== LSM8 (LSM2-LSM8 complex subunit LSM8), Saccharomyces cerevisiae [P47093] ==

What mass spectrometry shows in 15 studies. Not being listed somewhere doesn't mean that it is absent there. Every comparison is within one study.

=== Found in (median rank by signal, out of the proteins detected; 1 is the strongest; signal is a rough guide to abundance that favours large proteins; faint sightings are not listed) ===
  cultured cells [#1800 of 3800 (10 studies, middle half 1600 to 2700)]

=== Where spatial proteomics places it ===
  nucleus [yeast cells]

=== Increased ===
  wild-type Saccharomyces cerevisiae cells grown in SCD medium; tunicamycin (4 h) vs untreated: 1.5-fold (n=4)

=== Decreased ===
  glucose-limited chemostat cultures of Saccharomyces cerevisiae CEN.PK113-7D; two-compartment scale-down system with glucose gradients vs single well-mixed chemostat: 1.5-fold (n=18)

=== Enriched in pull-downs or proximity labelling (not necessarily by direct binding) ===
  TAP-tag purifications from Saccharomyces cerevisiae cells vs total protein extract of Saccharomyces cerevisiae cells; Lsm7-TAP pull-down vs total extract: quantified only in Lsm7 pull-down (n=3)
  anti-FLAG pull-downs from Saccharomyces cerevisiae cells; FLAG-tagged Jlp2 pull-down vs HA-tagged Jlp2 control: 27-fold (n=4)